Title: ATP-dependent RNA helicase DHX29 (DHX29) in Gallus gallus [E1C388]

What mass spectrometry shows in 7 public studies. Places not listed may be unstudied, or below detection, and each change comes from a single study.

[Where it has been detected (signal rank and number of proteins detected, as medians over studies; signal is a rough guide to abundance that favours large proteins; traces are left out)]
midbrain — no. 1800 of 5800 (1 study)
brain — no. 2200 of 6300 (1 study)
DT40 cells — no. 2100 of 5100 (2 studies, 1800 to 2400)
chondrogenic micromass culture — no. 2400 of 5900 (1 study)
bursa of Fabricius (Gallus gallus with Reticuloendotheliosis virus) — no. 2400 of 5600 (1 study)
liver — no. 3600 of 5300 (1 study)